Title: Mycobacterium tuberculosis drrA – Doxorubicin resistance ATP-binding protein DrrA

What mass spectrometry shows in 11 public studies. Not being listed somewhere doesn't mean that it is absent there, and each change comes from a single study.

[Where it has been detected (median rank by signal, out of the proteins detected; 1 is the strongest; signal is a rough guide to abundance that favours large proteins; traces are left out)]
- cultured cells: rank 900 of 2100 (8 studies, middle half 640 to 1100)

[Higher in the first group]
- Mycobacterium tuberculosis H37Rv cultures in Sauton's medium; zinc-limited vs zinc-replete medium: 13-fold (n=3)
- Mycobacterium tuberculosis H37Ra cells grown in 7H9 medium with OADC; corramycin (0.125x MIC, 5 d) vs DMSO: 1.9-fold (n=4)

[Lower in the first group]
- Mycobacterium tuberculosis H37Rv cultured in Middlebrook 7H9 broth; DETA/NO (20 h) vs untreated: 2.3-fold (n=3)

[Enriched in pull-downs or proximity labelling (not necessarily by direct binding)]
- anti-FLAG pull-downs from Mycobacterium tuberculosis H37Rv; TB15.3 pull-down vs FLAG control: 3-fold (n=3)